**Leaf metabolites in rice (Oryza sativa, Kitaake) overexpressing myo-inositol 3-phosphate synthase versus wild type, 12 h without salt**

Kitaake rice plants constitutively expressing the rice myo-inositol 3-phosphate synthase gene RINO1 from an actin promoter were compared with wild-type plants. This enzyme makes myo-inositol 3-phosphate from glucose 6-phosphate, the committed step in myo-inositol synthesis. Fourth leaves of 8-day-old plants were harvested 12 h after transfer to nutrient solution without NaCl and analysed by GC-TOF-MS.

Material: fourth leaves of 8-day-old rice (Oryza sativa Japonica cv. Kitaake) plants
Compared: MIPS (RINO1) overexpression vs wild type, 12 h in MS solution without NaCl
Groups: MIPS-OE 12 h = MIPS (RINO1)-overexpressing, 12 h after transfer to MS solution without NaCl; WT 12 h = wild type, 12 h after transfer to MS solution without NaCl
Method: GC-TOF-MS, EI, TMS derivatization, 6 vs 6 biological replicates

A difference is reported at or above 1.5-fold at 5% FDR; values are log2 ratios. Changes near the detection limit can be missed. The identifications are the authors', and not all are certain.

Of 90 compounds tested, 8 were higher and 2 lower in “MIPS-OE 12 h” than in “WT 12 h”.

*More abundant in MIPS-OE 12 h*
Arginine — +0.9, 6/6 agree, q=0.02
myo-Inositol — +0.8, 6/6 agree, q=0.008
Gluconic acid — +0.8, 6/6 agree, q=0.008
Serotonin — +0.7, 6/6 agree, q=0.008
3-Aminopiperidin-2-one — +0.7, 6/6 agree, q=0.02
Citric acid — +0.7, 6/6 agree, q=0.01
Isocitric acid — +0.6, 6/6 agree, q=0.01
Spermidine — +0.6, 6/6 agree, q=0.01

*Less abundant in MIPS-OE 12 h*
Octacosanoic acid — -0.9, 6/6 agree, q=0.01
Threonic acid — -0.8, 6/6 agree, q=0.02

Besides myo-inositol, the metabolites that rise in the overexpressing plants include the tricarboxylic acid cycle intermediates citric and isocitric acid, as well as arginine and the polyamine spermidine. Arginine is a precursor of polyamines, and both the cycle intermediates and the polyamines are often linked to stress protection in plants.